## BMP 22:6_22:6

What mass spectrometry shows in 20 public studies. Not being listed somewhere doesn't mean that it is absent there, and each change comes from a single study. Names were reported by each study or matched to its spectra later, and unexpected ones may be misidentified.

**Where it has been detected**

- liver (Mus musculus); 3 studies
- HEK293 cells (Homo sapiens); 2 studies
- brain (Mus musculus); 2 studies
- basal ganglia (Mus musculus); 2 studies
- cerebellum (Mus musculus); 2 studies
- cerebral cortex (Mus musculus); 2 studies
- hippocampus (Mus musculus); 2 studies
- hypothalamus (Mus musculus); 2 studies
- medulla (Mus musculus); 2 studies
- midbrain (Mus musculus); 2 studies
- olfactory bulb (Mus musculus); 2 studies
- pons (Mus musculus); 2 studies
- thalamus (Mus musculus); 2 studies
- cerebrum (Mus musculus); 2 studies
- HAP1 cells (Homo sapiens); 1 study
- HT-1080 cells (Homo sapiens); 1 study
- microglia (Homo sapiens); 1 study
- heart (Mus musculus); 1 study
- adrenal gland (Mus musculus); 1 study
- brown adipose tissue (Mus musculus); 1 study
- eye (Mus musculus); 1 study
- feces (Mus musculus); 1 study
- kidney (Mus musculus); 1 study
- small intestine (Mus musculus); 1 study
- testis (Mus musculus); 1 study
- white adipose tissue (Mus musculus); 1 study
- retina (Mus musculus); 1 study
- ear skin (Mus musculus); 1 study
- lung (Mus musculus); 1 study
- lung (Mus musculus with Mycobacterium tuberculosis); 1 study
- blood plasma (Mus musculus); 1 study
- liver tumor (Mus musculus); 1 study
- mPDAC1 cells (Mus musculus); 1 study
- pancreatic cancer cells (Mus musculus); 1 study
- microglia (Mus musculus); 1 study
- spinal cord (Mus musculus); 1 study
- cortex (Mus musculus); 1 study

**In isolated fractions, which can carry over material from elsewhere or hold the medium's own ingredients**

- frontal cortex, extracellular vesicles (Homo sapiens); 1 study
- heart, mitochondria (Mus musculus); 1 study

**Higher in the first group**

- ear skin of mice at 10 weeks of age; Spade vs wild type at 10 weeks: 6.6× (n=3)
- hearts of adult male C57BL/6J mice; transverse aortic constriction vs sham, in Pla2g6 wild-type mice: 1.8× (n=4)
- liver of female fetuses of C57BL/6JRj mice at gestation day 17; maternal LPS (12 h) vs vehicle: 1.6× (n=8)
- lung of adult female BALB/c mice; 12 weeks after Mycobacterium tuberculosis infection vs uninfected: 2.2× (n=5)
- lung of adult female BALB/c mice; 4 weeks after Mycobacterium tuberculosis infection vs uninfected: 1.8× (n=6)

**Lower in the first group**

- mouse pancreatic ductal adenocarcinoma mPDAC1 cells cultured in tumor interstitial fluid medium (TIFM); alpha-eleostearic acid (50 uM, 24 h) vs vehicle, in TIFM: 1.5× (n=3)
- mouse mPDAC1 pancreatic cancer cells cultured in TIFM (tumor interstitial fluid medium); tung oil-BSA vs fatty acid-free BSA, cells in TIFM: 1.8× (n=3)
- KrasG12D; Trp53-null mouse pancreatic ductal adenocarcinoma cells (mPDAC1) cultured in RPMI-1640; lipid-depleted vs lipid-replete serum, in RPMI: 8.3× (n=3)